FMNL3 Formin-like protein 3 in Homo sapiens [Q8IVF7]

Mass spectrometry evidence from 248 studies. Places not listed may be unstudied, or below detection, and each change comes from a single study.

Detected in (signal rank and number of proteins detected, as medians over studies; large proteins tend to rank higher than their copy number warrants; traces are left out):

• renal proximal tubular epithelial cells (Homo sapiens with BK polyomavirus) [rank 1200 of 7500 (1 study)]
• renal proximal tubular epithelial cells [rank 1200 of 7500 (1 study)]
• endothelial cells [rank 1000 of 4300 (1 study)]
• LM2 cells [rank 1400 of 7400 (1 study)]
• TIG-3 cells [rank 1600 of 6700 (1 study)]
• lentoid bodies [rank 1800 of 8700 (1 study)]
• KCNR cells [rank 1900 of 8700 (1 study)]
• MAST109 cells [rank 1900 of 8700 (1 study)]
• lung microvascular endothelial cells [rank 1500 of 4600 (1 study)]
• skeletal muscle fibers [rank 1300 of 3200 (1 study)]
• fibroblasts (Homo sapiens with Murine respirovirus) [rank 2000 of 7300 (1 study)]
• U-87 MG cells [rank 2000 of 7400 (3 studies, 770 to 2900)]
• blood outgrowth endothelial cells [rank 2200 of 8300 (1 study)]
• ARPE-19 cells [rank 2200 of 8300 (1 study)]
• endothelial colony forming cells [rank 2200 of 8300 (1 study)]
• aortic endothelial cells [rank 1900 of 6100 (2 studies, 1200 to 2600)]
• cardiac endothelial cells [rank 2300 of 8400 (1 study)]
• iPSC-derived microglia [rank 2000 of 6500 (3 studies, 1200 to 2100)]
• lung endothelial cells [rank 2300 of 8500 (1 study)]
• MRC-5 cells (Homo sapiens with Simian adenovirus Y25 with Severe acute respiratory syndrome coronavirus 2) [rank 2000 of 5900 (1 study)]
• Mast97 cells [rank 2500 of 8700 (1 study)]
• SEM cells [rank 2400 of 8100 (1 study)]
• liver endothelial cells [rank 2500 of 8400 (1 study)]
• parietal cortex [rank 1700 of 3700 (1 study)]
• temporal lobe [rank 1700 of 3800 (1 study)]
• kidney endothelial cells [rank 2600 of 8500 (1 study)]
• dermal lymphatic endothelial cells [rank 1900 of 4600 (1 study)]
• brain endothelial cells [rank 2600 of 8500 (1 study)]
• MRC-5 cells [rank 2100 of 5900 (1 study)]
• KGN cells [rank 1900 of 4600 (2 studies, 1400 to 2300)]
• ovary [rank 1300 of 2300 (1 study)]
• A375R cells [rank 2100 of 5600 (1 study)]
• D283 Med cells [rank 2800 of 9600 (1 study)]
• HFFF-TERT fibroblasts (Homo sapiens with human cytomegalovirus) [rank 2500 of 7300 (1 study)]
• frontal cortex [rank 1800 of 3700 (1 study)]
• HFFF-TERT fibroblasts (Homo sapiens with Human betaherpesvirus 5) [rank 2600 of 7800 (1 study)]
• HUVEC [rank 2600 of 7500 (4 studies, 2200 to 3800)]
• dermal microvascular endothelial cells [rank 2500 of 6700 (2 studies, 900 to 4200)]
• HFE145 cells [rank 1500 of 2400 (1 study)]
• iPSC-derived myoblasts [rank 2400 of 5700 (1 study)]
• internal thoracic artery endothelial cells [rank 1700 of 3000 (1 study)]
• kidney [rank 2500 of 6400 (1 study)]
• occipital cortex [rank 2000 of 3800 (1 study)]
• EA.hy926 cells [rank 2800 of 7900 (2 studies, 2600 to 3000)]
• bone marrow mesenchymal stem cells [rank 2400 of 5500 (2 studies, 1600 to 3100)]
• medulla oblongata [rank 1700 of 2900 (1 study)]
• 1BR3-hTERT cells [rank 2800 of 7400 (1 study)]
• PSN1 cells [rank 3000 of 8900 (1 study)]
• K029A cells [rank 2500 of 6300 (1 study)]
• HFFF-TERT fibroblasts (Homo sapiens with Vaccinia virus) [rank 2700 of 6900 (2 studies, 2400 to 3000)]
• kidney tubular epithelial cells [rank 3100 of 9200 (1 study)]
• umbilical vein endothelial cells [rank 2500 of 5900 (3 studies, 2000 to 3000)]
• astrocytes [rank 2300 of 4800 (2 studies, 1600 to 2900)]
• coronary artery smooth muscle cells [rank 2000 of 3800 (1 study)]
• HFFF-TERT fibroblasts [rank 2700 of 6900 (2 studies, 2500 to 3000)]
• urothelial cells [rank 2900 of 7500 (1 study)]
• cortical plate [rank 1700 of 2600 (1 study)]
• brain microvascular endothelial cells [rank 2400 of 5100 (4 studies, 1300 to 3200)]
• fibroblasts [rank 2900 of 7300 (3 studies, 2000 to 2900)]
• iPSC-derived endothelial cells [rank 2800 of 6700 (1 study)]
• A375 cells [rank 2600 of 5900 (8 studies, middle half 1900 to 3200)]
• Hs 578T cells [rank 2600 of 5800 (1 study)]
• lung [rank 2800 of 6600 (2 studies, 1300 to 4300)]
• RKO cells [rank 2900 of 7000 (5 studies, 1400 to 3900)]
• proximal tubular epithelial cells [rank 2800 of 6400 (1 study)]
• DKFZ-BT40 cells [rank 2600 of 5600 (1 study)]
• heart [rank 2300 of 4400 (1 study)]
• liver sinusoidal endothelial cells [rank 2900 of 6800 (1 study)]
• head and neck squamous cell carcinoma tumor [rank 3400 of 9200 (1 study)]
• pancreatic tumor [rank 3200 of 8200 (2 studies, 2000 to 4400)]
• HFFF2 cells (Homo sapiens with Human betaherpesvirus 5) [rank 2900 of 6800 (1 study)]
• hTERT RPE-1 cells [rank 3100 of 7800 (2 studies, 1600 to 4700)]
• urothelial cells (Homo sapiens with BK polyomavirus) [rank 3100 of 7500 (1 study)]
• DKFZ-BT66 cells [rank 2700 of 5700 (1 study)]
• HT-1080 cells [rank 3300 of 8500 (2 studies, 3200 to 3400)]
• HFFF2 cells [rank 3000 of 6700 (1 study)]
• PEO1 cells [rank 2900 of 6300 (1 study)]
• breast tumor [rank 2600 of 4900 (1 study)]
• MDA-MB-231 cells [rank 3000 of 6500 (10 studies, middle half 2200 to 4000)]
• fibroblasts (Homo sapiens with human cytomegalovirus) [rank 3000 of 6600 (1 study)]
• PC-3 cells [rank 3500 of 9000 (1 study)]
• adrenal gland [rank 3100 of 6900 (2 studies, 2200 to 4000)]
• SH-SY5Y cells [rank 3500 of 8700 (7 studies, 1700 to 5100)]
• BT-549 cells [rank 3300 of 7500 (1 study)]
• HMC3 cells [rank 3400 of 8200 (1 study)]
• skin fibroblasts [rank 3300 of 7300 (2 studies, 2700 to 3800)]
• HaCaT cells [rank 2400 of 3900 (1 study)]
• skin [rank 2500 of 4200 (2 studies, 1200 to 3700)]
• DAOY cells [rank 3000 of 5900 (2 studies, 1700 to 4200)]
• temporal artery [rank 2500 of 4200 (1 study)]
• skeletal muscle myotubes [rank 2200 of 3300 (1 study)]
• MD55A3 cells [rank 3400 of 7700 (1 study)]
• SK-MEL-28 cells [rank 4000 of 11000 (1 study)]
• osteoblasts [rank 3300 of 7100 (1 study)]
• embryonic stem cells [rank 3800 of 9300 (2 studies, 2500 to 5100)]
• HEK293T cells [rank 3400 of 7500 (4 studies, 2400 to 4100)]
• HLE-B3 cells [rank 2700 of 4600 (1 study)]
• coronary artery endothelial cells [rank 2500 of 3900 (2 studies, 2100 to 3000)]
• heart left ventricle [rank 3300 of 6800 (2 studies, 3100 to 3500)]
• occipital artery [rank 2600 of 4200 (1 study)]
• germinal vesicle oocytes [rank 3200 of 6000 (1 study)]
• PANC-1 cells [rank 3600 of 7800 (1 study)]
• iPSC-derived cardiomyocyte differentiation culture [rank 2700 of 4400 (1 study)]
• bile duct [rank 2900 of 4600 (1 study)]
• BT40 cells [rank 2900 of 4600 (1 study)]
• SaOS-2 cells [rank 3600 of 7000 (1 study)]
• kidney tubules [rank 3000 of 5000 (1 study)]
• astrocytes (Homo sapiens with Severe acute respiratory syndrome coronavirus 2) [rank 3200 of 5600 (1 study)]
• iPSC-derived cardioids [rank 2900 of 4600 (1 study)]
• mesenchymal stem cells [rank 3600 of 6900 (2 studies, 3000 to 4300)]
• UM-UC-3 cells [rank 3100 of 5200 (1 study)]
• LX-2 cells [rank 3700 of 7300 (2 studies, 2800 to 4700)]
• myocardium [rank 3400 of 6000 (1 study)]
• iPSC-derived cardiac cells [rank 3600 of 6800 (1 study)]
• astrocytes (Homo sapiens with Human immunodeficiency virus 1 with Severe acute respiratory syndrome coronavirus 2) [rank 3300 of 5600 (1 study)]
• dermal fibroblasts [rank 3400 of 5900 (5 studies, 1700 to 3900)]
• medulloblastoma [rank 3800 of 7200 (1 study)]
• H1299 cells [rank 3900 of 7500 (2 studies, 3400 to 4400)]
• fibroblasts (Homo sapiens with Human betaherpesvirus 5) [rank 3700 of 6900 (1 study)]
• synovial membrane [rank 3800 of 7000 (1 study)]
• RCC4 cells [rank 3700 of 6300 (1 study)]
• midbrain organoids [rank 3700 of 6300 (1 study)]
• GAMG cells [rank 3900 of 7000 (2 studies, 3600 to 4200)]
• giant cell tumor of bone cells [rank 3900 of 7000 (1 study)]
• U2OS cells [rank 4100 of 7600 (7 studies, 2500 to 5700)]
• thoracic aorta [rank 3900 of 6800 (1 study)]
• 1321N1 cells [rank 4900 of 11000 (1 study)]
• Ewing sarcoma xenograft tumors (Homo sapiens with Mus musculus) [rank 3600 of 5600 (1 study)]
• SNU-423 cells [rank 3900 of 6600 (1 study)]
• SK-MEL-2 cells [rank 3900 of 6600 (1 study)]
• iPSC-derived midbrain progenitor cells [rank 3900 of 6700 (1 study)]
• SK-MEL-147 cells [rank 4300 of 8000 (1 study)]
• iPSC-derived astrocytes [rank 4100 of 6900 (3 studies, 3800 to 4300)]
• iPSC-derived astrocytes (Homo sapiens with JC polyomavirus) [rank 4300 of 7600 (1 study)]
• right atrium [rank 3500 of 5200 (1 study)]
• 2-cell embryo [rank 3800 of 6100 (1 study)]
• bone marrow mesenchymal stromal cells [rank 3800 of 5800 (1 study)]
• foreskin fibroblasts [rank 4200 of 7200 (1 study)]
• iPSC-derived cardiomyocytes [rank 4000 of 6400 (2 studies, 4000 to 4100)]
• placenta barrier model [rank 4300 of 7000 (1 study)]
• blastocyst [rank 3900 of 5800 (1 study)]
• SUM159PT cells [rank 4300 of 7200 (1 study)]
• THP-1 macrophages [rank 4100 of 6300 (2 studies, 3800 to 4300)]
• GSC456 glioblastoma stem cells [rank 4400 of 7000 (1 study)]
• HUVEC-CS cells [rank 4000 of 5900 (1 study)]
• osteosarcoma cells [rank 4400 of 7100 (1 study)]
• synovial fibroblasts [rank 4100 of 6000 (1 study)]
• HEK293 cells [rank 5000 of 9000 (6 studies, 3200 to 5600)]
• kidney cortex [rank 4200 of 6200 (1 study)]
• transplanted colon organoids [rank 4400 of 6700 (1 study)]
• K562 cells [rank 4700 of 7700 (1 study)]
• pancreatic neuroendocrine neoplasm [rank 4500 of 7000 (1 study)]
• LPS141 cells [rank 4400 of 6600 (1 study)]
• left ventricle [rank 4400 of 6700 (2 studies, 3900 to 4900)]
• skin tumor [rank 4400 of 6500 (1 study)]
• microglia [rank 4700 of 7200 (1 study)]
• embryoid bodies [rank 4800 of 7200 (1 study)]
• prostate cancer cells [rank 5500 of 9600 (1 study)]
• N/TERT-1 keratinocytes [rank 4700 of 6900 (1 study)]
• THP-1 macrophages (Homo sapiens with Vaccinia virus) [rank 4800 of 7200 (1 study)]
• cancer-associated fibroblasts [rank 4600 of 6700 (2 studies, 4400 to 4900)]
• IMR-90 cells [rank 4900 of 7500 (1 study)]
• SW480 cells [rank 5300 of 8800 (2 studies, 5100 to 5500)]
• HCT116 cells [rank 5400 of 9000 (3 studies, 4200 to 7300)]
• valve interstitial cells [rank 5000 of 7600 (1 study)]
• induced pluripotent stem cells [rank 5100 of 7900 (8 studies, middle half 4500 to 5300)]
• WM239A cells [rank 4800 of 7100 (1 study)]
• iPSC-derived macrophages [rank 5600 of 9100 (1 study)]
• Merkel cell carcinoma xenograft tumor (Homo sapiens with Mus musculus) [rank 6100 of 11000 (1 study)]
• melanoma [rank 5100 of 7300 (1 study)]
• MDA-MB-468 cells [rank 6300 of 11000 (1 study)]
• HMy2.C1R cells [rank 5300 of 7700 (1 study)]
• OCI-Ly1 cells [rank 5500 of 7900 (1 study)]
• T-REx-293 cells [rank 6100 of 8900 (1 study)]
• LS180 cells [rank 6800 of 11000 (1 study)]
• Huh7 cells [rank 7400 of 11000 (1 study)]

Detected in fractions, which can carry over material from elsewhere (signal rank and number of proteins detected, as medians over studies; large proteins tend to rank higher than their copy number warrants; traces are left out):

• brain microvessels, microvessels [rank 320 of 1600 (1 study)]
• cerebral cortex, microvessels [rank 770 of 6100 (1 study)]
• fibroblasts, organelles (Homo sapiens with Murine respirovirus) [rank 1900 of 6700 (1 study)]

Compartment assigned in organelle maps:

• plasma membrane [SGBS preadipocytes]

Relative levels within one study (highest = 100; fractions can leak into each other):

• central nervous system cancer cell lines 100, thyroid cancer cells 93, kidney cancer cell lines 73, pleura cancer cell lines 70, down to prostate cancer cell lines 33
• BT-549 cells 100, HCC1569 cells 79, HCC1187 cells 48, LCC2 cells 38, down to HCC70 cells 26
• MDA-MB-157 cells 100, HCC1143 cells 52, CAL-51 cells 48, SUM149PT cells 46, down to T47D cells 25
• RKO cells 100, induced pluripotent stem cells 38, HT-29 cells 13
• SEM cells 100, SUP-B15 cells 71, RPMI-8402 cells 61, TMD5 cells 56, down to Kasumi-9 cells 13
• SEM cells 100, SUP-B15 cells 71, ALL-PO cells 60, HAL-01 cells 59, down to KARPAS-45 cells 6
• HUVEC 100, iPSC-derived endothelial cells 80, induced pluripotent stem cells 25
• pelvis 100, skull 53, vertebra 32

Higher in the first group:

• human 1BR3-hTERT immortalized fibroblasts; 6 Gy irradiation (48 h) vs untreated, in PBRM1 knockout cells: 1.4x (n=2)
• human A1847 ovarian cancer cells; dBET6-resistant vs parental: quantified only in dBET6-resistant (n=4)
• human A1847 ovarian cancer cells; thalidomide-degrader-resistant vs parental: quantified only in Thal-resistant (n=4)
• human EW-3 Ewing sarcoma cells with doxycycline-inducible EWSR1-ERG shRNA; doxycycline-induced EWSR1-ERG knockdown vs untreated: 1.6x (n=3)
• patient-derived GNS166 glioma stem cells cultured as adherent neural stem cell cultures; 5 µM FRB44 vs untreated: 1.9x (n=4)
• H9 human embryonic stem cells differentiating into induced neurons by NGN2 induction; day 4 vs day 0 of neuronal differentiation: 1.4x (n=2)
• H9 human embryonic stem cells differentiating into induced neurons by NGN2 induction; day 6 vs day 0 of neuronal differentiation: 1.4x (n=2)
• human iPSC-derived endothelial cells vs human induced pluripotent stem cells; iPSC-derived endothelial cells (day 21) vs undifferentiated iPSCs: 3.3x (n=3)
• human KOLF2.1J iPSCs differentiated into neurons in culture; day 3 of neuronal differentiation vs undifferentiated iPSCs: 1.8x (n=5)
• human K029A melanoma cells; chronic BRAF-inhibitor resistant vs parental, both DMSO-treated: 1.6x (n=3)
• human LX-2 hepatic stellate cell line lysates; TGF-β1 vs untreated: 1.6x (n=6)
• human MDA-MB-231 breast cancer cells; palbociclib (7 days) vs DMSO, in serum-containing medium: 1.5x (n=2)
• human MDA-MB-231 breast cancer cells; palbociclib (7 days) vs DMSO, serum-free medium for the last 24 h: 1.3x (n=3)
• primary human myotubes differentiated in culture from skeletal muscle myoblasts in serum-free medium; day 10 vs day 1 of differentiation, without IGF1: 1.7x (n=4)
• primary human myotubes differentiated in culture from skeletal muscle myoblasts in serum-free medium; day 10 vs day 1 of differentiation, with IGF1: 1.9x (n=4)
• human PC3 cells; compound T (48 h) vs DMSO: 1.6x (n=3)
• human SH-SY5Y neuroblastoma cells; heterozygous USP7 knockout vs wild type, undifferentiated: 1.8x (n=3)
• human SW620 colorectal adenocarcinoma cells vs human SW480 colorectal adenocarcinoma cells; SW620 vs SW480 cells: 1.6x (n=3)
• human U937 promonocytic cells; prostratin vs untreated: 1.5x (n=3)

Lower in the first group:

• adrenal gland tissue from children; adrenocortical tumour vs normal adrenal tissue: 2x (n=32)
• human Calu-3 lung adenocarcinoma cells; alpha variant SARS-CoV-2 (7 days) vs not infected: 1.3x (n=3)
• normal human dermal fibroblasts cultured in vitro; conversion into adipocyte-like cells vs non-converted fibroblasts: 10x (n=6)
• adipocytes differentiated in culture from stromal vascular fraction cells of human subcutaneous adipose tissue; rosiglitazone vs solvent control: 2.6x (n=7)
• embryoid bodies differentiated from human HS980 embryonic stem cells vs human HS980 embryonic stem cells; embryoid body differentiation vs undifferentiated stem cells: 1.5x (n=3)
• human HEK293 wild-type cells; hypoxia (1% O2, 1 week) vs normoxia (21% O2): 1.6x (n=3)
• human HepG2 cells; simvastatin (25 µM, 48 h) vs vehicle control: quantified only in control (n=3, technical repeats)
• proliferative early-passage human IMR90 lung fibroblasts; Inflachromene (5 days) vs untreated: 1.6x (n=3)
• proliferative early-passage human IMR90 lung fibroblasts; DMAG-17 (3 days) vs untreated: 1.5x (n=3)
• human hiPSC-derived Ngn2-induced neurons vs human hiPSCs; Ngn2-induced neurons (18 days) vs hiPSCs: 3.3x (n=2)
• H9 human embryonic stem cells differentiating into induced neurons by NGN2 induction; day 1 vs day 0 of neuronal differentiation: 1.3x (n=2)
• H9 human embryonic stem cells differentiating into induced neurons by NGN2 induction; day 10 vs day 0 of neuronal differentiation: 1.5x (n=2)
• H9 human embryonic stem cells differentiating into induced neurons by NGN2 induction; day 12 vs day 0 of neuronal differentiation: 1.9x (n=2)
• human iPSC-derived cells carrying doxycycline-inducible NGN2, cultured feeder-free; day 7 of neuronal induction vs undifferentiated iPSCs: 2.3x (n=3)
• human iPSC-derived cells carrying doxycycline-inducible NGN2, cultured feeder-free; day 14 of neuronal induction vs undifferentiated iPSCs: 2.4x (n=3)
• human induced pluripotent stem cells 201B7 vs human dermal fibroblasts HDF1388 in culture; iPSC 201B7 vs parental dermal fibroblasts: 2.3x (n=3)
• human iPSC-derived cardiomyocytes; day 60 vs day 5 of maturation, wild type: 7.5x (n=3)
• human induced pluripotent stem cells differentiated into keratinocytes in culture; day 17 of differentiation vs day 0: 1.8x (n=5)
• human KOLF2.1J iPSCs differentiated into neurons in culture; day 7 of neuronal differentiation vs undifferentiated iPSCs: 2.3x (n=5)
• human KOLF2.1J iPSCs differentiated into neurons in culture; day 21 of neuronal differentiation vs undifferentiated iPSCs: 7x (n=5)
• lysosomes isolated by Lyso-IP from human K562 CRISPRi cells (total lysosomal extract); ATP6V1E1 knockdown vs non-targeting control: 1.8x (n=3)
• human KGN granulosa tumor cells; 50 µM forskolin (24 h) vs ethanol solvent control: 1.6x (n=3)
• immortalized human KM155C25 skeletal muscle satellite cells; differentiation day 2 (48 h) vs proliferating myoblasts (day -1): 1.3x (n=3)
• immortalized human KM155C25 skeletal muscle satellite cells; differentiation day 3 (72 h) vs proliferating myoblasts (day -1): 1.3x (n=3)
• human OMM2.5 uveal melanoma cells expressing Cas9 with a doxycycline-inducible CDS2 sgRNA; doxycycline-induced CDS2 knockout vs DMSO vehicle: 1.3x (n=3)
• human high-grade serous ovarian cancer cells; MEK inhibitor (72 h) vs DMSO: quantified only in DMSO (n=3)
• pancreatic cells differentiated in vitro from human embryonic stem cell line HUES8; day 59 duct-like organoids vs day 13 pancreatic progenitors: 1.6x (n=3)
• human PaTu-8902 pancreatic cancer cells; 5 uM brequinar (7 days) vs DMSO: 1.5x (n=3)
• human PC-3 prostate cancer cells; long-term zinc treatment vs untreated: 4x (n=3)
• human ReNcell neural stem cells differentiated into neurons; day 3 vs day 0 of neuronal induction, 2D culture: 1.7x (n=2)
• human ReNcell neural stem cells differentiated into neurons; day 8 vs day 0 of neuronal induction, 2D culture: 3.8x (n=2)
• human ReNcell neural stem cells differentiated into neurons; day 18 vs day 0 of neuronal induction, 2D culture: 3.4x (n=2)
• human ReNcell neural stem cells differentiated into neurons; day 8 vs day 0 of neuronal induction, 3D culture: 1.6x (n=2)
• human ReNcell neural stem cells differentiated into neurons; day 18 vs day 0 of neuronal induction, 3D culture: 1.6x (n=2)
• human SH-SY5Y neuroblastoma cells; differentiation for 10 days vs undifferentiated, wild type: 2.5x (n=3)
• human SK-N-BE2 neuroblastoma cells expressing Cas9; MPP8 knockout vs non-targeting control: quantified only in NTC control (n=3)
• human SUM159 breast cancer cells; MZ1-resistant vs parental: 5.9x (n=4)
• human SW1222 colorectal cancer cells; hypoxia vs normoxia, both at pH 6.4: 2.3x (n=3)
• human SW1222 colorectal cancer cells; acidic pH 6.4 vs pH 7.4, both in hypoxia: 2.1x (n=3)
• human U2OS cells; EL133 vs DMSO: 2.2x (n=4)
• human U2OS cells; Bardoxolone vs DMSO: 1.9x (n=4)

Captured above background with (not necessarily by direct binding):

• anti-HA pull-downs from human glioblastoma cells; CD47 pull-down vs control vector: 2.1x (n=3)
• streptavidin pull-downs of APEX2-labelled proteins from human HEK293T cells expressing APEX2 fusion constructs; wild-type ZFP36L1-APEX2 pull-down vs GFP-APEX2 control: 2.1x (n=3)
• streptavidin pull-downs from a human pancreatic cell line (KP4, Suit-2 or h6c7) expressing BirA* constructs; BirA*-KRasG12V pull-down vs BirA* alone, cells on plastic dishes: quantified only in KRas plastic (n=3)
• streptavidin pull-downs from human U87MG glioma cells; surface-biotinylated capture vs control capture, normoxia: 4x (n=3)
• streptavidin pull-downs from human U87MG glioma cells; endocytosed biotinylated capture vs control capture, normoxia: 3x (n=3)

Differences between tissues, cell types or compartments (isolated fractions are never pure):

• Homo sapiens A549 cells; late vs early endosomes, infected without amphotericin B: 2.5x lower (n=3)
• Homo sapiens cardiac progenitor cells extracellular vesicles; P2 subpopulation vs unfractionated bulk sEVs: quantified only in P2 middle (n=4)
• small extracellular vesicles from human cardiac progenitor cell cultures, SEC-separated; P3 vs P2 subpopulation: quantified only in P2 middle (n=4)
• Homo sapiens; cultured fibroblasts vs cultured keratinocytes: 4.4x lower (n=5)
• Homo sapiens; foreskin fibroblasts vs H9 embryonic stem cells: 1.5x higher (n=3)
• Homo sapiens; immortalized HCMEC/D3 cells vs primary HBMVEC: 1.9x lower (n=3)
• Homo sapiens; HT-29 cells vs iPSCs: 2.4x lower (n=3)
• Homo sapiens; HUVECs vs iPSCs: 4x higher (n=3)
• extracellular vesicles from conditioned medium of human Jurkat cells; 100,000 g pellet vs 10,000 g pellet: 4.1x higher (n=3)
• Homo sapiens; RKO cells vs iPSCs: 2.5x higher (n=3)
• Homo sapiens; skull vs pelvis: 1.9x lower (n=15)
• Homo sapiens trophectoderm stem cells; extracellular vesicles vs whole cell lysate: quantified only in EVs (n=6)

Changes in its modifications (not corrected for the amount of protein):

• S174 phosphorylation (Q8IVF7): human 59M ovarian cancer cells; CT45 siRNA vs control siRNA, untreated: 1.8x lower (n=4)
• S174 phosphorylation (Q8IVF7): human 59M ovarian cancer cells; CT45 siRNA vs control siRNA, carboplatin: 1.7x lower (n=4)
• S174 phosphorylation (Q8IVF7): human cardiac myocytes (HCM) in culture; 10% serum (10 min) vs untreated: 1.6x lower (n=4)
• S174 phosphorylation (Q8IVF7): human OVCAR5 ovarian cancer cells; cisplatin for 24 h vs untreated, V5-CT45 cells: 1.8x lower (n=4)
• S174 phosphorylation (Q8IVF7): human pluripotent stem cells differentiating into cerebral organoids; 4 days vs 0 min of differentiation: 1.4x higher (n=4)
• S480 phosphorylation (Q8IVF7): human retinal pigment epithelial cells; USP7 inhibitor (2 h) vs untreated: 1.5x higher (n=3)
• S480 phosphorylation (Q8IVF7): human retinal pigment epithelial cells; USP7 inhibitor (4 h) vs untreated: 2x higher (n=2)
• S480 phosphorylation (Q8IVF7): human retinal pigment epithelial cells; okadaic acid vs untreated: 2.2x higher (n=3)
• S93 phosphorylation (Q8IVF7): human cardiac myocytes (HCM) in culture; 10% serum (10 min) vs untreated: 69x lower (n=4)
• S93 phosphorylation (Q8IVF7): human ML-1 cells; 10% serum (10 min) vs untreated: 33x lower (n=4)
• T95 phosphorylation (Q8IVF7): human cardiac myocytes (HCM) in culture; 10% serum (10 min) vs untreated: 1.8x higher (n=4)
• T95 phosphorylation (Q8IVF7): human ML-1 cells; 10% serum (10 min) vs untreated: 1.6x higher (n=4)